## fur (Ferric uptake regulation protein), Helicobacter pylori

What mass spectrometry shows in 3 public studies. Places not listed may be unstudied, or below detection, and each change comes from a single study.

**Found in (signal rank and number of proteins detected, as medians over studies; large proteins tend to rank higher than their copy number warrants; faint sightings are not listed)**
  cultured cells; rank 160 of 1100 (3 studies, 150 to 280)

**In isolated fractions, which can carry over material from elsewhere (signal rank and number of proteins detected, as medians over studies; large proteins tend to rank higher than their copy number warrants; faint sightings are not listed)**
  cultured cells, shaving supernatant; rank 190 of 800 (1 study)

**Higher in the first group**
  trypsin shaving vs no trypsin, 10 min, unfixed cells — shaving supernatant of live Helicobacter pylori strain J99 cells — 1.5x (n=4)
  trypsin shaving vs no trypsin, 20 min, unfixed cells — shaving supernatant of live Helicobacter pylori strain J99 cells — 1.8x (n=4)
  trypsin shaving vs no trypsin, 30 min, unfixed cells — shaving supernatant of live Helicobacter pylori strain J99 cells — 2.1x (n=4)
  trypsin shaving vs no trypsin, 10 min, PFA-fixed cells — shaving supernatant of live Helicobacter pylori strain J99 cells — 2.2x (n=4); this study has 2 more such comparisons